Chaperone protein dnaJ A7A, chloroplastic (DJA7A) in Oryza sativa

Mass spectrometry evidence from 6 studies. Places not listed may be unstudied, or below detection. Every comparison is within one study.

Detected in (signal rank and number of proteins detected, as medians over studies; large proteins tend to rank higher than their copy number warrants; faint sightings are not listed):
- leaf	rank 550 of 4500 (4 studies, 310 to 2000)
- leaf (Oryza sativa with Magnaporthe oryzae)	rank 660 of 2300 (1 study)
- cultured cells	rank 1200 of 1900 (1 study)
- anther	rank 1300 of 2000 (1 study)